# clh-5, Chloride channel protein in Caenorhabditis elegans

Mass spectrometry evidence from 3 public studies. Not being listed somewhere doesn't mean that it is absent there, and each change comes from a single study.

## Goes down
* whole L1 larvae of Caenorhabditis elegans lin-52(n771) mutants | UV-B (60 mJ/cm2, 6 h) vs mock treatment | 1.9x (n=5)
* whole adult Caenorhabditis elegans worms fed E. coli HT115 | tif-1A RNAi vs control RNAi at adult day 12 | 1.5x (n=5)

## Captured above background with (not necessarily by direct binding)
* streptavidin pull-downs of biotinylated proteins from whole L4/young adult Caenorhabditis elegans MP3 strain | SUTU-7::TurboID pull-down in maco-1 mutant vs SEC-61.B TurboID control | 3.4x (n=3)